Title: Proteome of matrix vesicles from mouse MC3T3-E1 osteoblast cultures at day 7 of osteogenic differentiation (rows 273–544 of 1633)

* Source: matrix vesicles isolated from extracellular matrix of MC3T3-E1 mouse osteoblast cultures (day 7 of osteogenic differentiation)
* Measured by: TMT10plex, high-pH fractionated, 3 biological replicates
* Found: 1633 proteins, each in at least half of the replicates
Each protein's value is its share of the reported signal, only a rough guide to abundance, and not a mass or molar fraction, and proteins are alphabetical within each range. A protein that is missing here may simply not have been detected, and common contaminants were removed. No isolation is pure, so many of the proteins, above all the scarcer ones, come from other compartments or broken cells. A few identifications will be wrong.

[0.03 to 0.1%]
* Acly (ATP-citrate synthase) [Q91V92]
* Adamts1 (A disintegrin and metalloproteinase with thrombospondin motifs 1) [P97857]
* Ap3b1 (AP-3 complex subunit beta-1) [Q9Z1T1]
* Arcn1 (Coatomer subunit delta) [Q5XJY5]
* Arpc5 (Actin-related protein 2/3 complex subunit 5) [Q9CPW4]
* Bmp1 (Bone morphogenetic protein 1) [P98063]
* Cald1 (Caldesmon 1) [E9QA15]
* Cap1 (Adenylyl cyclase-associated protein 1) [P40124]
* Capns1 (Calpain small subunit 1) [O88456]
* Cask (Peripheral plasma membrane protein CASK) [O70589]
* Cd44 (CD44 antigen) [P15379]
* Cd82 (CD82 antigen) [P40237]
* Chmp1b1 (Charged multivesicular body protein 1B1) [Q99LU0]
* Chmp4b (Charged multivesicular body protein 4b) [Q9D8B3]
* Col6a5 (Collagen alpha-5(VI) chain) [A6H584]
* Cp (Ceruloplasmin) [Q61147]
* Crabp2 (Cellular retinoic acid-binding protein 2) [P22935]
* Ctnnd1 (Catenin delta-1) [P30999]
* Cyfip1 (Cytoplasmic FMR1-interacting protein 1) [Q7TMB8]
* Efemp2 (EGF-containing fibulin-like extracellular matrix protein 2) [Q9WVJ9]
* Egfr (Epidermal growth factor receptor) [Q01279]
* Eif2s1 (Eukaryotic translation initiation factor 2 subunit 1) [Q6ZWX6]
* Enpep (Glutamyl aminopeptidase) [P16406]
* Fam3c (Protein FAM3C) [Q91VU0]
* Gfpt1 (Glutamine--fructose-6-phosphate aminotransferase [isomerizing] 1) [P47856]
* Glud1 (Glutamate dehydrogenase 1, mitochondrial) [P26443]
* Gna11 (Guanine nucleotide-binding protein subunit alpha-11) [P21278]
* Gusb (Beta-glucuronidase) [P12265]
* H1-0 (Histone H1.0) [P10922]
* Hspa5 (Endoplasmic reticulum chaperone BiP) [P20029]
* Hspd1 (60 kDa heat shock protein, mitochondrial) [P63038]
* Ift140 (Intraflagellar transport protein 140 homolog) [E9PY46]
* Itga10 (Integrin, alpha 10) [E9Q6R1]
* Itgb3 (Integrin beta-3) [O54890]
* Lamp2 (Lysosome-associated membrane glycoprotein 2) [P17047]
* Lman1 (Protein ERGIC-53) [Q9D0F3]
* Man2a1 (Alpha-mannosidase 2) [P27046]
* Map2k1 (Dual specificity mitogen-activated protein kinase kinase 1) [P31938]
* Mcm3 (DNA replication licensing factor MCM3) [P25206]
* Mfge8 (Lactadherin) [P21956]
* Myl12b (Myosin regulatory light chain 12B) [Q3THE2]
* Nckap1 (Nck-associated protein 1) [P28660]
* Nipsnap2 (Protein NipSnap homolog 2) [O55126]
* Nmd3 (60S ribosomal export protein NMD3) [Q99L48]
* Pfn1 (Profilin-1) [P62962]
* Pgd (6-phosphogluconate dehydrogenase, decarboxylating) [Q9DCD0]
* Pitpna (Phosphatidylinositol transfer protein alpha isoform) [P53810]
* Ppp2r1a (Serine/threonine-protein phosphatase 2A 65 kDa regulatory subunit A alpha isoform) [Q76MZ3]
* Prpsap1 (Phosphoribosyl pyrophosphate synthase-associated protein 1) [Q9D0M1]
* Psmb2 (Proteasome subunit beta type-2) [Q9R1P3]
* Psmc3 (26S proteasome regulatory subunit 6A) [O88685]
* Psmd1 (26S proteasome non-ATPase regulatory subunit 1) [Q3TXS7]
* Psmd12 (26S proteasome non-ATPase regulatory subunit 12) [Q9D8W5]
* Psmd3 (26S proteasome non-ATPase regulatory subunit 3) [P14685]
* Psmd8 (26S proteasome non-ATPase regulatory subunit 8) [Q9CX56]
* Rab7a (Ras-related protein Rab-7a) [P51150]
* Rala (Ras-related protein Ral-A) [P63321]
* Rpn1 (Dolichyl-diphosphooligosaccharide--protein glycosyltransferase subunit 1) [Q91YQ5]
* Rps13 (Small ribosomal subunit protein uS15) [P62301]
* Rpsa (Small ribosomal subunit protein uS2) [P14206]
* S100a4 (Protein S100-A4) [P07091]
* Slc39a7 (Zinc transporter SLC39A7) [Q31125]
* Snx5 (Sorting nexin-5) [Q9D8U8]
* Sord (Sorbitol dehydrogenase) [Q64442]
* Tep1 (Telomerase protein component 1) [P97499]

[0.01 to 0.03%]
* Aars1 (Alanine--tRNA ligase, cytoplasmic) [Q8BGQ7]
* Actr2 (Actin-related protein 2) [P61161]
* Adsl (Adenylosuccinate lyase) [P54822]
* Aebp1 (Adipocyte enhancer-binding protein 1) [Q640N1]
* Ahcyl1 (S-adenosylhomocysteine hydrolase-like protein 1) [Q80SW1]
* Ak1 (Adenylate kinase isoenzyme 1) [Q9R0Y5]
* Akr1b1 (Aldo-keto reductase family 1 member B1) [P45376]
* Aldh3b1 (Aldehyde dehydrogenase family 3 member B1) [Q80VQ0]
* Anxa11 (Annexin A11) [P97384]
* Ap1m1 (AP-1 complex subunit mu-1) [P35585]
* Ap2a2 (AP-2 complex subunit alpha-2) [P17427]
* Ap2b1 (AP-2 complex subunit beta) [Q9DBG3]
* Apeh (Acylamino-acid-releasing enzyme) [Q8R146]
* Aqp1 (Aquaporin-1) [Q02013]
* Arf5 (ADP-ribosylation factor 5) [P84084]
* Arhgdia (Rho GDP-dissociation inhibitor 1) [Q99PT1]
* Asph (Aspartyl/asparaginyl beta-hydroxylase) [Q8BSY0]
* Atp5pb (ATP synthase peripheral stalk subunit b, mitochondrial) [Q9CQQ7]
* Atp6v0d1 (V-type proton ATPase subunit d 1) [P51863]
* Atp6v1b2 (V-type proton ATPase subunit B, brain isoform) [P62814]
* Camk2d (Calcium/calmodulin-dependent protein kinase type II subunit delta) [Q6PHZ2]
* Ccdc80 (Coiled-coil domain-containing protein 80) [Q8R2G6]
* Ccn1 (CCN family member 1) [P18406]
* Cd63 (CD63 antigen) [P41731]
* Cd81 (CD81 antigen) [P35762]
* Cdc42 (Cell division control protein 42 homolog) [P60766]
* Cdc42bpa (Serine/threonine-protein kinase MRCK alpha) [Q3UU96]
* Cdc42bpb (Serine/threonine-protein kinase MRCK beta) [Q7TT50]
* Chp1 (Calcineurin B homologous protein 1) [P61022]
* Col4a1 (Collagen alpha-1(IV) chain) [P02463]
* Col4a2 (Collagen alpha-2(IV) chain) [P08122]
* Colec12 (Collectin-12) [Q8K4Q8]
* Copb1 (Coatomer subunit beta) [Q9JIF7]
* Copg1 (Coatomer subunit gamma-1) [Q9QZE5]
* Coro1c (Coronin-1C) [Q9WUM4]
* Cs (Citrate synthase, mitochondrial) [Q9CZU6]
* Cse1l (Exportin-2) [Q9ERK4]
* Cul1 (Cullin-1) [Q9WTX6]
* Cyb5r3 (NADH-cytochrome b5 reductase 3) [Q9DCN2]
* Ddb1 (DNA damage-binding protein 1) [Q3U1J4]
* Ddx3y (ATP-dependent RNA helicase DDX3Y) [Q62095]
* Dip2b (Disco-interacting protein 2 homolog B) [Q3UH60]
* Dld (Dihydrolipoyl dehydrogenase, mitochondrial) [O08749]
* Dlg1 (Disks large homolog 1) [Q811D0]
* Dnaja2 (DnaJ homolog subfamily A member 2) [Q9QYJ0]
* Dnajc13 (DnaJ heat shock protein family (Hsp40) member C13) [D4AFX7]
* Dnm1 (Dynamin-1) [P39053]
* Dnpep (Aspartyl aminopeptidase) [Q9Z2W0]
* Dock7 (Dedicator of cytokinesis protein 7) [Q8R1A4]
* Dstn (Destrin) [Q9R0P5]
* Dtnb (Dystrobrevin beta) [O70585]
* Dync1i2 (Cytoplasmic dynein 1 intermediate chain 2) [O88487]
* Dysf (Dysferlin) [Q9ESD7]
* Eif2s2 (Eukaryotic translation initiation factor 2 subunit 2) [Q99L45]
* Eif2s3x (Eukaryotic translation initiation factor 2 subunit 3, X-linked) [Q9Z0N1]
* Eif3a (Eukaryotic translation initiation factor 3 subunit A) [P23116]
* Eif4a1 (Eukaryotic initiation factor 4A-I) [P60843]
* Eif4g1 (Eukaryotic translation initiation factor 4 gamma 1) [Q6NZJ6]
* Eif5a (Eukaryotic translation initiation factor 5A-1) [P63242]
* Elp1 (Elongator complex protein 1) [Q7TT37]
* Emilin1 (EMILIN-1) [Q99K41]
* Epha2 (Ephrin type-A receptor 2) [Q03145]
* Eprs1 (Bifunctional glutamate/proline--tRNA ligase) [Q8CGC7]
* Ergic1 (Endoplasmic reticulum-Golgi intermediate compartment protein 1) [Q9DC16]
* Esyt1 (Extended synaptotagmin-1) [Q3U7R1]
* F13a1 (Coagulation factor XIII A chain) [Q8BH61]
* Fbln1 (Fibulin-1) [Q08879]
* Fermt2 (Fermitin family homolog 2) [Q8CIB5]
* Flnb (Filamin-B) [Q80X90]
* Fscn1 (Fascin) [Q61553]
* Fth1 (Ferritin heavy chain) [P09528]
* G6pdx (Glucose-6-phosphate 1-dehydrogenase X) [Q00612]
* Galnt2 (Polypeptide N-acetylgalactosaminyltransferase 2) [Q6PB93]
* Gars1 (Glycine--tRNA ligase) [Q9CZD3]
* Gdi2 (Rab GDP dissociation inhibitor beta) [Q61598]
* Glipr2 (Golgi-associated plant pathogenesis-related protein 1) [Q9CYL5]
* Gm5478 (Predicted pseudogene 5478) [A0A2R8VHP3]
* Gns (N-acetylglucosamine-6-sulfatase) [Q8BFR4]
* Got1 (Aspartate aminotransferase, cytoplasmic) [P05201]
* Gpi (Glucose-6-phosphate isomerase) [P06745]
* Gps1 (COP9 signalosome complex subunit 1) [Q99LD4]
* Gss (Glutathione synthetase) [P51855]
* Gstm2 (Glutathione S-transferase Mu 2) [P15626]
* Gys1 (Glycogen [starch] synthase, muscle) [Q9Z1E4]
* H1-5 (Histone H1.5) [P43276]
* H2ax (Histone H2AX) [P27661]
* Hadha (Trifunctional enzyme subunit alpha, mitochondrial) [Q8BMS1]
* Hexa (Beta-hexosaminidase subunit alpha) [P29416]
* Hmgb1 (High mobility group protein B1) [P63158]
* Hnrnpu (Heterogeneous nuclear ribonucleoprotein U) [Q8VEK3]
* Hpcal1 (Hippocalcin-like protein 1) [P62748]
* Hsd17b12 (Very-long-chain 3-oxoacyl-CoA reductase) [O70503]
* Hspa4 (Heat shock 70 kDa protein 4) [Q61316]
* Ifi202 (Interferon-activable protein 202) [Q9R002]
* Igsf10 (Immunoglobulin superfamily member 10) [Q3V1M1]
* Ist1 (IST1 homolog) [Q9CX00]
* Itga5 (Integrin alpha-5) [P11688]
* Itga8 (Integrin alpha-8) [A2ARA8]
* Jak1 (Tyrosine-protein kinase JAK1) [P52332]
* Jup (Junction plakoglobin) [Q02257]
* Kars1 (Lysine--tRNA ligase) [Q99MN1]
* Lamp1 (Lysosome-associated membrane glycoprotein 1) [P11438]
* Lars1 (Leucine--tRNA ligase, cytoplasmic) [Q8BMJ2]
* Ldhb (L-lactate dehydrogenase B chain) [P16125]
* Lgals1 (Galectin-1) [P16045]
* Lims1 (LIM and senescent cell antigen-like-containing domain protein 1) [Q99JW4]
* Lox (Protein-lysine 6-oxidase) [P28301]
* Loxl1 (Lysyl oxidase homolog 1) [P97873]
* Ltbp1 (Latent-transforming growth factor beta-binding protein 1) [Q8CG19]
* Lyar (Cell growth-regulating nucleolar protein) [Q08288]
* Megf6 (Multiple epidermal growth factor-like domains protein 6) [Q80V70]
* Mrc2 (C-type mannose receptor 2) [Q64449]
* Mylk (Myosin light chain kinase, smooth muscle) [Q6PDN3]
* Nans (N-acetylneuraminate-9-phosphate synthase) [Q99J77]
* Notch2 (Neurogenic locus notch homolog protein 2) [O35516]
* Nptn (Neuroplastin) [P97300]
* Osbp (Oxysterol-binding protein 1) [Q3B7Z2]
* Otub1 (Ubiquitin thioesterase OTUB1) [Q7TQI3]
* Oxct1 (Succinyl-CoA:3-ketoacid coenzyme A transferase 1, mitochondrial) [Q9D0K2]
* P2rx7 (P2X purinoceptor 7) [Q9Z1M0]
* Pdgfrb (Platelet-derived growth factor receptor beta) [P05622]
* Pdpn (Podoplanin) [Q62011]
* Pef1 (Peflin) [Q8BFY6]
* Phgdh (D-3-phosphoglycerate dehydrogenase) [Q61753]
* Pi4ka (Phosphatidylinositol 4-kinase alpha) [E9Q3L2]
* Picalm (Phosphatidylinositol-binding clathrin assembly protein) [Q7M6Y3]
* Pip4k2b (Phosphatidylinositol 5-phosphate 4-kinase type-2 beta) [Q80XI4]
* Pip4p1 (Type 1 phosphatidylinositol 4,5-bisphosphate 4-phosphatase) [Q3TWL2]
* Pitpnb (Phosphatidylinositol transfer protein beta isoform) [P53811]
* Ppib (Peptidyl-prolyl cis-trans isomerase B) [P24369]
* Ppp1ca (Serine/threonine-protein phosphatase PP1-alpha catalytic subunit) [P62137]
* Ppp3ca (Protein phosphatase 3 catalytic subunit alpha) [P63328]
* Ppt1 (Palmitoyl-protein thioesterase 1) [O88531]
* Prkar1a (cAMP-dependent protein kinase type I-alpha regulatory subunit) [Q9DBC7]
* Prkca (Protein kinase C alpha type) [P20444]
* Prps1 (Ribose-phosphate pyrophosphokinase 1) [Q9D7G0]
* Psma2 (Proteasome subunit alpha type-2) [P49722]
* Psma5 (Proteasome subunit alpha type-5) [Q9Z2U1]
* Psmb1 (Proteasome subunit beta type-1) [O09061]
* Psmb3 (Proteasome subunit beta type-3) [Q9R1P1]
* Psmb7 (Proteasome subunit beta type-7) [P70195]
* Psmc6 (26S proteasome regulatory subunit 10B) [P62334]
* Psmd6 (26S proteasome non-ATPase regulatory subunit 6) [Q99JI4]
* Psmd7 (26S proteasome non-ATPase regulatory subunit 7) [P26516]
* Pttg1ip (Pituitary tumor-transforming gene 1 protein-interacting protein) [Q8R143]
* Purb (Transcriptional regulator protein Pur-beta) [O35295]
* Rab10 (Ras-related protein Rab-10) [P61027]
* Rab11b (Ras-related protein Rab-11B) [P46638]
* Rab2a (Ras-related protein Rab-2A) [P53994]
* Rab31 (Ras-related protein Rab-31) [Q921E2]
* Rab35 (Ras-related protein Rab-35) [Q6PHN9]
* Rab8a (Ras-related protein Rab-8A) [P55258]
* Ran (GTP-binding nuclear protein Ran) [P62827]
* Rap1a (Ras-related protein Rap-1A) [P62835]
* Rap2b (Ras-related protein Rap-2b) [P61226]
* Rars1 (Arginine--tRNA ligase, cytoplasmic) [Q9D0I9]
* Rasa3 (Ras GTPase-activating protein 3) [Q60790]
* Rcn1 (Reticulocalbin-1) [Q05186]
* Rnh1 (Ribonuclease inhibitor) [Q91VI7]
* Rock2 (Rho-associated protein kinase 2) [P70336]
* Rp2 (Protein XRP2) [Q9EPK2]
* Rpl22l1 (Ribosomal protein eL22-like 1) [Q9D7S7]
* Rpl29 (Large ribosomal subunit protein eL29) [P47915]
* Rpl35 (Large ribosomal subunit protein uL29) [Q6ZWV7]
* Rps12 (Small ribosomal subunit protein eS12) [P63323]
* Rps15 (Small ribosomal subunit protein uS19) [P62843]
* Rps15a (Small ribosomal subunit protein uS8) [P62245]
* Rps21 (Small ribosomal subunit protein eS21) [Q9CQR2]
* Rtn3 (Reticulon-3) [Q9ES97]
* S100a13 (Protein S100-A13) [P97352]
* Sar1a (Small COPII coat GTPase SAR1A) [P36536]
* Sdcbp (Syntenin-1) [O08992]
* Sec24d (Sec24-related gene family, member D (S. cerevisiae)) [Q6NXL1]
* Septin7 (Septin-7) [O55131]
* Serpinh1 (Serpin H1) [P19324]
* Set (Protein SET) [Q9EQU5]
* Sgcd (Delta-sarcoglycan) [P82347]
* Slc12a4 (Solute carrier family 12 member 4) [Q9JIS8]
* Slc16a1 (Monocarboxylate transporter 1) [P53986]
* Slc1a4 (Neutral amino acid transporter A) [O35874]
* Slc31a1 (High affinity copper uptake protein 1) [Q8K211]
* Slk (STE20-like serine/threonine-protein kinase) [O54988]
* Slpi (Antileukoproteinase) [P97430]
* Snd1 (Staphylococcal nuclease domain-containing protein 1) [Q78PY7]
* Sntb2 (Beta-2-syntrophin) [Q61235]
* Sparc (SPARC) [P07214]
* Sptan1 (Spectrin alpha chain, non-erythrocytic 1) [P16546]
* Sptbn1 (Spectrin beta chain, non-erythrocytic 1) [Q62261]
* Src (Proto-oncogene tyrosine-protein kinase Src) [P05480]
* Srp72 (Signal recognition particle subunit SRP72) [F8VQC1]
* Stip1 (Stress-induced-phosphoprotein 1) [Q60864]
* Stxbp3 (Syntaxin-binding protein 3) [Q60770]
* Tagln (Transgelin) [P37804]
* Tagln2 (Transgelin-2) [Q9WVA4]
* Tars1 (Threonine--tRNA ligase 1, cytoplasmic) [Q9D0R2]
* Tm9sf3 (Transmembrane 9 superfamily member 3) [Q9ET30]
* Tmem119 (Transmembrane protein 119) [Q8R138]
* Tpm3-rs7 (Tropomyosin 3, related sequence 7) [D3Z2H9]
* Tspan3 (Tetraspanin-3) [Q9QY33]
* Tuba1a (Tubulin alpha-1A chain) [P68369]
* Ube2l3 (Ubiquitin-conjugating enzyme E2 L3) [P68037]
* Ugp2 (UTP--glucose-1-phosphate uridylyltransferase) [Q91ZJ5]
* Usp9x (Ubiquitin carboxyl-terminal hydrolase 9X) [P70398]
* Vat1 (Synaptic vesicle membrane protein VAT-1 homolog) [Q62465]
* Vdac1 (Non-selective voltage-gated ion channel VDAC1) [Q60932]
* Vps28 (Vacuolar protein sorting-associated protein 28 homolog) [Q9D1C8]
* Vps35 (Vacuolar protein sorting-associated protein 35) [Q9EQH3]